dsbA (Thiol:disulfide interchange protein) in Citrobacter rodentium [D2TUX9]

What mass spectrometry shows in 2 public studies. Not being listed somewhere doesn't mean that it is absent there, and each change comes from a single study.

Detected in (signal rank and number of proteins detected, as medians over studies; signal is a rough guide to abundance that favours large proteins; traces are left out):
- colon epithelium (Mus musculus with Citrobacter rodentium) [#3900 of 6300 (1 study)]

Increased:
- EpCAM+ colonic epithelial cells sorted from distal colon of C57BL/6 mice | wild-type C. rodentium-attached cells (6 dpi) vs uninfected | 20× (n=3)
- EpCAM+ colonic epithelial cells sorted from distal colon of C57BL/6 mice | CRM12 C. rodentium-attached cells (6 dpi) vs uninfected | 6.1× (n=3)
- EpCAM+ colonic epithelial cells sorted from distal colon of C57BL/6 mice | C. rodentium-attached vs non-attached cells, wild-type infection at 6 dpi | 12× (n=3)
- EpCAM+ colonic epithelial cells sorted from distal colon of C57BL/6 mice | C. rodentium-attached vs non-attached cells, CRM12 infection at 6 dpi | 3.4× (n=3)